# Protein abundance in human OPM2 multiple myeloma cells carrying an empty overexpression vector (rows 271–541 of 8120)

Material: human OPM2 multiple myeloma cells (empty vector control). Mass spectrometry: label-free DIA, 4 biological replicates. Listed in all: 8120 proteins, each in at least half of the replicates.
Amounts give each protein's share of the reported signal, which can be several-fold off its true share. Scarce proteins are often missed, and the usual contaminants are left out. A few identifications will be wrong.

rank	symbol	protein	amount (ppm)	detected_in
271	CAPZB	F-actin-capping protein subunit beta	590	4/4
272	SYNCRIP	Heterogeneous nuclear ribonucleoprotein Q	590	4/4
273	RPLP0	Large ribosomal subunit protein uL10	590	4/4
274	RBM39	RNA-binding protein 39	590	4/4
275	SND1	Staphylococcal nuclease domain-containing protein 1	590	4/4
276	RPL10	Large ribosomal subunit protein uL16	590	4/4
277	RPS29	Small ribosomal subunit protein uS14	580	4/4
278	AHCY	Adenosylhomocysteinase	580	4/4
279	FASN	Fatty acid synthase	580	4/4
280	RPL31	Large ribosomal subunit protein eL31	580	4/4
281	FH	Fumarate hydratase, mitochondrial	580	4/4
282	SRM	Spermidine synthase	570	4/4
283	TXNL1	Thioredoxin-like protein 1	570	4/4
284	ANXA5	Annexin A5	570	4/4
285	NDRG1	Protein NDRG1	570	4/4
286	SRSF2	Serine/arginine-rich splicing factor 2	560	4/4
287	TBCA	Tubulin-specific chaperone A	560	4/4
288	NASP	Nuclear autoantigenic sperm protein	560	4/4
289	U2AF2	Splicing factor U2AF 65 kDa subunit	560	4/4
290	ARPC4	Actin-related protein 2/3 complex subunit 4	560	4/4
291	ATP5F1C	ATP synthase F(1) complex subunit gamma, mitochondrial	550	4/4
292	ERP29	Endoplasmic reticulum resident protein 29	550	4/4
293	CCT5	T-complex protein 1 subunit epsilon	550	4/4
294	UBE2N	Ubiquitin-conjugating enzyme E2 N	550	4/4
295	SNRPF	Small nuclear ribonucleoprotein F	550	4/4
296	TCP1	T-complex protein 1 subunit alpha	550	4/4
297	PTBP2	Polypyrimidine tract-binding protein 2	540	4/4
298	RPS6	Small ribosomal subunit protein eS6	540	4/4
299	GALM	Galactose mutarotase	540	4/4
300	RPL34	Large ribosomal subunit protein eL34	540	4/4
301	EIF2S1	Eukaryotic translation initiation factor 2 subunit 1	540	4/4
302	ILF3	Interleukin enhancer-binding factor 3	540	4/4
303	HNRNPF	Heterogeneous nuclear ribonucleoprotein F	540	4/4
304	PMVK	Phosphomevalonate kinase	530	4/4
305	RPL18A	Large ribosomal subunit protein eL20	530	4/4
306	RALYL	RNA-binding Raly-like protein	520	4/4
307	BOLA2	BolA-like protein 2	520	4/4
308	RPL35A	Large ribosomal subunit protein eL33	520	4/4
309	RPS27	Small ribosomal subunit protein eS27	520	4/4
310	FUBP1	Far upstream element-binding protein 1	520	4/4
311	PDIA4	Protein disulfide-isomerase A4	520	4/4
312	PSMA7	Proteasome subunit alpha type-7	520	4/4
313	GSPT2	Eukaryotic peptide chain release factor GTP-binding subunit ERF3B	510	4/4
314	GOT2	Aspartate aminotransferase, mitochondrial	510	4/4
315	RPS5	Small ribosomal subunit protein uS7	510	4/4
316	MCM4	DNA replication licensing factor MCM4	510	4/4
317	ZNF574	Zinc finger protein 574	510	4/4
318	SRI	Sorcin	510	4/4
319	SNRNP70	U1 small nuclear ribonucleoprotein 70 kDa	510	4/4
320	UBE2I	SUMO-conjugating enzyme UBC9	510	4/4
321	GARS1	Glycine--tRNA ligase	500	4/4
322	PSMA1	Proteasome subunit alpha type-1	500	4/4
323	HYOU1	Hypoxia up-regulated protein 1	500	4/4
324	APEX1	DNA repair nuclease/redox regulator APEX1	490	4/4
325	NUDT5	ADP-sugar pyrophosphatase	490	4/4
326	DUT	Deoxyuridine 5'-triphosphate nucleotidohydrolase, mitochondrial	490	4/4
327	S100A11	Protein S100-A11	490	4/4
328	HSPB1	Heat shock protein beta-1	490	4/4
329	GEMIN4	Gem-associated protein 4	490	4/4
330	RPL38	Large ribosomal subunit protein eL38	490	4/4
331	RUVBL1	RuvB-like 1	490	4/4
332	CBX5	Chromobox protein homolog 5	490	4/4
333	ATP5PO	ATP synthase peripheral stalk subunit OSCP, mitochondrial	490	4/4
334	CAPZA1	F-actin-capping protein subunit alpha-1	480	4/4
335	NAMPT	Nicotinamide phosphoribosyltransferase	480	4/4
336	TMPO	Lamina-associated polypeptide 2, isoform alpha	480	4/4
337	RHOA	Transforming protein RhoA	480	4/4
338	FEN1	Flap endonuclease 1	480	4/4
339	IDH2	Isocitrate dehydrogenase [NADP], mitochondrial	470	4/4
340	RPL32	Large ribosomal subunit protein eL32	470	4/4
341	PFDN2	Prefoldin subunit 2	470	4/4
342	FKBP4	Peptidyl-prolyl cis-trans isomerase FKBP4	470	4/4
343	PRDX4	Peroxiredoxin-4	470	4/4
344	PSMA6	Proteasome subunit alpha type-6	470	4/4
345	NAXE	NAD(P)H-hydrate epimerase	470	4/4
346	SDHB	Succinate dehydrogenase [ubiquinone] iron-sulfur subunit, mitochondrial	470	4/4
347	ANP32B	Acidic leucine-rich nuclear phosphoprotein 32 family member B	460	4/4
348	ATIC	Bifunctional purine biosynthesis protein ATIC	460	4/4
349	RPL8	Large ribosomal subunit protein uL2	460	4/4
350	MCM3	DNA replication licensing factor MCM3	460	4/4
351	PDCD5	Programmed cell death protein 5	460	4/4
352	ELOB	Elongin-B	460	4/4
353	ACTR3	Actin-related protein 3	460	4/4
354	UAP1	UDP-N-acetylhexosamine pyrophosphorylase	460	4/4
355	COX5A	Cytochrome c oxidase subunit 5A, mitochondrial	450	4/4
356	RUVBL2	RuvB-like 2	450	4/4
357	HNRNPAB	Heterogeneous nuclear ribonucleoprotein A/B	450	4/4
358	SRP9	Signal recognition particle 9 kDa protein	450	4/4
359	CAP1	Adenylyl cyclase-associated protein 1	450	4/4
360	RANBP1	Ran-specific GTPase-activating protein	450	4/4
361	LMNB1	Lamin-B1	450	4/4
362	NACA	Nascent polypeptide-associated complex subunit alpha, muscle-specific form	450	4/4
363	WARS1	Tryptophan--tRNA ligase, cytoplasmic	450	4/4
364	EWSR1	RNA-binding protein EWS	440	4/4
365	HADH	Hydroxyacyl-coenzyme A dehydrogenase, mitochondrial	440	4/4
366	UBE2V2	Ubiquitin-conjugating enzyme E2 variant 2	440	4/4
367	SDHA	Succinate dehydrogenase [ubiquinone] flavoprotein subunit, mitochondrial	440	4/4
368	RPS24	Small ribosomal subunit protein eS24	440	4/4
369	DAZAP1	DAZ-associated protein 1	440	4/4
370	EPM2AIP1	EPM2A-interacting protein 1	440	4/4
371	PRPF19	Pre-mRNA-processing factor 19	440	2/4
372	BTAF1	TATA-binding protein-associated factor 172	440	4/4
373	RPS17	Small ribosomal subunit protein eS17	440	4/4
374	DDT	D-dopachrome decarboxylase	440	4/4
375	H3-7	Histone H3-7	430	4/4
376	HNRNPUL1	Heterogeneous nuclear ribonucleoprotein U-like protein 1	430	4/4
377	LYPLA1	Acyl-protein thioesterase 1	430	4/4
378	NARS1	Asparagine--tRNA ligase, cytoplasmic	430	4/4
379	ERH	Enhancer of rudimentary homolog	430	4/4
380	UBQLN4	Ubiquilin-4	430	4/4
381	ECH1	Delta(3,5)-Delta(2,4)-dienoyl-CoA isomerase, mitochondrial	430	4/4
382	RPS23	Small ribosomal subunit protein uS12	420	4/4
383	UBE2M	NEDD8-conjugating enzyme Ubc12	420	4/4
384	MCM5	DNA replication licensing factor MCM5	420	4/4
385	RPL24	Large ribosomal subunit protein eL24	420	4/4
386	U2AF1	Splicing factor U2AF 35 kDa subunit	420	4/4
387	LSM3	U6 snRNA-associated Sm-like protein LSm3	420	4/4
388	RPL28	Large ribosomal subunit protein eL28	420	4/4
389	HMGB3	High mobility group protein B3	420	4/4
390	MTHFD1	C-1-tetrahydrofolate synthase, cytoplasmic	420	4/4
391	AKR1B1	Aldo-keto reductase family 1 member B1	410	4/4
392	MBNL1	Muscleblind-like protein 1	410	4/4
393	RALY	RNA-binding protein Raly	410	4/4
394	ST13	Hsc70-interacting protein	410	4/4
395	RPS15	Small ribosomal subunit protein uS19	410	4/4
396	CBX3	Chromobox protein homolog 3	400	4/4
397	DDB1	DNA damage-binding protein 1	400	4/4
398	SRSF9	Serine/arginine-rich splicing factor 9	400	4/4
399	P4HA1	Prolyl 4-hydroxylase subunit alpha-1	400	4/4
400	PPP2R1A	Serine/threonine-protein phosphatase 2A 65 kDa regulatory subunit A alpha isoform	400	4/4
401	RBM14	RNA-binding protein 14	400	4/4
402	AHSA1	Activator of 90 kDa heat shock protein ATPase homolog 1	400	4/4
403	EZR	Ezrin	400	4/4
404	CUTA	Protein CutA	400	4/4
405	PSMC5	26S proteasome regulatory subunit 8	400	4/4
406	HNRNPA0	Heterogeneous nuclear ribonucleoprotein A0	400	4/4
407	SUPT16H	FACT complex subunit SPT16	400	4/4
408	ILF2	Interleukin enhancer-binding factor 2	400	4/4
409	JPT1	Jupiter microtubule associated homolog 1	400	4/4
410	NAP1L4	Nucleosome assembly protein 1-like 4	390	4/4
411	NOLC1	Nucleolar and coiled-body phosphoprotein 1	390	4/4
412	CANX	Calnexin	390	4/4
413	HLA-DRB1	HLA class II histocompatibility antigen, DRB1 beta chain	390	4/4
414	PRMT1	Protein arginine N-methyltransferase 1	390	4/4
415	VARS1	Valine--tRNA ligase	390	4/4
416	ARF1	ADP-ribosylation factor 1	390	4/4
417	GART	Trifunctional purine biosynthetic protein adenosine-3	390	4/4
418	PGD	6-phosphogluconate dehydrogenase, decarboxylating	390	4/4
419	EIF4B	Eukaryotic translation initiation factor 4B	390	4/4
420	DYNLL2	Dynein light chain 2, cytoplasmic	380	4/4
421	HSD17B10	3-hydroxyacyl-CoA dehydrogenase type-2	380	4/4
422	ELAVL1	ELAV-like protein 1	380	4/4
423	UBA2	SUMO-activating enzyme subunit 2	380	4/4
424	HCLS1	Hematopoietic lineage cell-specific protein	380	4/4
425	USP5	Ubiquitin carboxyl-terminal hydrolase 5	380	4/4
426	RPL17	Large ribosomal subunit protein uL22	380	4/4
427	STAT1	Signal transducer and activator of transcription 1-alpha/beta	370	4/4
428	CNPY2	Protein canopy homolog 2	370	4/4
429	RPS11	Small ribosomal subunit protein uS17	370	4/4
430	HNRNPUL2	Heterogeneous nuclear ribonucleoprotein U-like protein 2	370	4/4
431	CIRBP	Cold-inducible RNA-binding protein	370	4/4
432	ECI1	Enoyl-CoA delta isomerase 1, mitochondrial	370	4/4
433	PNP	Purine nucleoside phosphorylase	370	4/4
434	PUF60	Poly(U)-binding-splicing factor PUF60	370	4/4
435	RNPS1	RNA-binding protein with serine-rich domain 1	370	4/4
436	ABCB6	ATP-binding cassette sub-family B member 6	370	4/4
437	GLO1	Lactoylglutathione lyase	370	4/4
438	SERBP1	SERPINE1 mRNA-binding protein 1	360	4/4
439	NUTF2	Nuclear transport factor 2	360	4/4
440	MCM2	DNA replication licensing factor MCM2	360	4/4
441	MATR3	Matrin-3	360	4/4
442	H2AC21	Histone H2A type 2-B	360	4/4
443	DDX6	Probable ATP-dependent RNA helicase DDX6	360	4/4
444	B2M	Beta-2-microglobulin	360	4/4
445	SAP18	Histone deacetylase complex subunit SAP18	360	4/4
446	AIP	AH receptor-interacting protein	360	4/4
447	CS	Citrate synthase, mitochondrial	360	4/4
448	YBX3	Y-box-binding protein 3	350	4/4
449	PSME2	Proteasome activator complex subunit 2	350	4/4
450	HINT1	Adenosine 5'-monophosphoramidase HINT1	350	4/4
451	ARPC3	Actin-related protein 2/3 complex subunit 3	350	4/4
452	TBC1D8B	TBC1 domain family member 8B	350	4/4
453	PLP2	Proteolipid protein 2	350	4/4
454	EFTUD2	116 kDa U5 small nuclear ribonucleoprotein component	350	4/4
455	TARS1	Threonine--tRNA ligase 1, cytoplasmic	350	4/4
456	ARPC5	Actin-related protein 2/3 complex subunit 5	350	4/4
457	PGRMC1	Membrane-associated progesterone receptor component 1	340	4/4
458	NAT10	RNA cytidine acetyltransferase	340	4/4
459	PXK	PX domain-containing protein kinase-like protein	340	4/4
460	BUB3	Mitotic checkpoint protein BUB3	340	4/4
461	ALDH9A1	4-trimethylaminobutyraldehyde dehydrogenase	340	4/4
462	PSMC3	26S proteasome regulatory subunit 6A	340	4/4
463	HNRNPH2	Heterogeneous nuclear ribonucleoprotein H2	340	4/4
464	NDUFV2	NADH dehydrogenase [ubiquinone] flavoprotein 2, mitochondrial	340	4/4
465	NOP58	Nucleolar protein 58	340	4/4
466	MCM7	DNA replication licensing factor MCM7	340	4/4
467	EIF3F	Eukaryotic translation initiation factor 3 subunit F	340	4/4
468	CYRIB	CYFIP-related Rac1 interactor B	340	4/4
469	DLD	Dihydrolipoyl dehydrogenase, mitochondrial	340	4/4
470	ANXA11	Annexin A11	340	4/4
471	VDAC1	Non-selective voltage-gated ion channel VDAC1	330	4/4
472	LSM7	U6 snRNA-associated Sm-like protein LSm7	330	4/4
473	GLUD1	Glutamate dehydrogenase 1, mitochondrial	330	4/4
474	HLA-B	HLA class I histocompatibility antigen, B alpha chain	330	4/4
475	PYCR1	Pyrroline-5-carboxylate reductase 1, mitochondrial	330	4/4
476	RNH1	Ribonuclease inhibitor	330	4/4
477	MARS1	Methionine--tRNA ligase, cytoplasmic	330	4/4
478	TLN1	Talin-1	330	4/4
479	SNRPA1	U2 small nuclear ribonucleoprotein A'	330	4/4
480	KARS1	Lysine--tRNA ligase	330	4/4
481	CSE1L	Exportin-2	330	4/4
482	ATP6V1A	V-type proton ATPase catalytic subunit A	330	4/4
483	ACTR2	Actin-related protein 2	330	4/4
484	ACY1	Aminoacylase-1	330	4/4
485	RAB11B	Ras-related protein Rab-11B	330	4/4
486	POLD1	DNA polymerase delta catalytic subunit	330	4/4
487	USP14	Ubiquitin carboxyl-terminal hydrolase 14	320	4/4
488	SSBP1	Single-stranded DNA-binding protein, mitochondrial	320	4/4
489	IARS1	Isoleucine--tRNA ligase, cytoplasmic	320	4/4
490	HSPA1A/HSPA1B	Heat shock 70 kDa protein 1A	320	4/4
491	TCEA1	Transcription elongation factor A protein 1	320	4/4
492	LASP1	LIM and SH3 domain protein 1	320	4/4
493	MARCKS	Myristoylated alanine-rich C-kinase substrate	320	4/4
494	VPS13C	Intermembrane lipid transfer protein VPS13C	320	4/4
495	PSMD4	26S proteasome non-ATPase regulatory subunit 4	320	4/4
496	SNAP23	Synaptosomal-associated protein 23	320	4/4
497	DDX24	ATP-dependent RNA helicase DDX24	320	4/4
498	EPRS1	Bifunctional glutamate/proline--tRNA ligase	320	4/4
499	ACLY	ATP-citrate synthase	320	3/4
500	LSM6	U6 snRNA-associated Sm-like protein LSm6	310	4/4
501	YARS1	Tyrosine--tRNA ligase, cytoplasmic	310	4/4
502	EIF3J	Eukaryotic translation initiation factor 3 subunit J	310	4/4
503	FDXR	NADPH:adrenodoxin oxidoreductase, mitochondrial	310	4/4
504	HAGH	Hydroxyacylglutathione hydrolase, mitochondrial	310	4/4
505	PSMA4	Proteasome subunit alpha type-4	310	4/4
506	RPS26	Small ribosomal subunit protein eS26	310	4/4
507	PSMC1	26S proteasome regulatory subunit 4	310	4/4
508	PSMD1	26S proteasome non-ATPase regulatory subunit 1	310	4/4
509	SF3B3	Splicing factor 3B subunit 3	310	4/4
510	PABPC4	Polyadenylate-binding protein 4	310	4/4
511	UFC1	Ubiquitin-fold modifier-conjugating enzyme 1	310	4/4
512	ATP6V1B2	V-type proton ATPase subunit B, brain isoform	310	4/4
513	MAPRE1	Microtubule-associated protein RP/EB family member 1	310	4/4
514	TRAPPC12	Trafficking protein particle complex subunit 12	310	4/4
515	PSMC2	26S proteasome regulatory subunit 7	310	4/4
516	ACO2	Aconitate hydratase, mitochondrial	310	4/4
517	EIF2S3	Eukaryotic translation initiation factor 2 subunit 3	310	4/4
518	STOML2	Stomatin-like protein 2, mitochondrial	300	4/4
519	CTAG1A	Cancer/testis antigen 1	300	4/4
520	ADA	Adenosine deaminase	300	4/4
521	RBM8A	RNA-binding protein 8A	300	4/4
522	FERMT3	Fermitin family homolog 3	300	4/4
523	SPTBN1	Spectrin beta chain, non-erythrocytic 1	300	4/4
524	RPL36AL	Ribosomal protein eL42-like	300	4/4
525	HSPA4	Heat shock 70 kDa protein 4	300	4/4
526	HINT2	Adenosine 5'-monophosphoramidase HINT2	300	4/4
527	NOP56	Nucleolar protein 56	300	4/4
528	UBE2D3	Ubiquitin-conjugating enzyme E2 D3	300	4/4
529	NUDC	Nuclear migration protein nudC	300	4/4
530	ME2	NAD-dependent malic enzyme, mitochondrial	300	4/4
531	UCHL5	Ubiquitin carboxyl-terminal hydrolase isozyme L5	300	4/4
532	SRRM2	Serine/arginine repetitive matrix protein 2	300	4/4
533	TRIM72	Tripartite motif-containing protein 72	300	4/4
534	PSMD14	26S proteasome non-ATPase regulatory subunit 14	300	4/4
535	RTCB	RNA-splicing ligase RtcB homolog	300	4/4
536	TOP2A	DNA topoisomerase 2-alpha	300	4/4
537	PPP1CB	Serine/threonine-protein phosphatase PP1-beta catalytic subunit	300	4/4
538	SEPTIN2	Septin-2	300	4/4
539	SLC3A2	Amino acid transporter heavy chain SLC3A2	300	4/4
540	AKR1A1	Aldo-keto reductase family 1 member A1	300	4/4
541	LSM4	U6 snRNA-associated Sm-like protein LSm4	290	4/4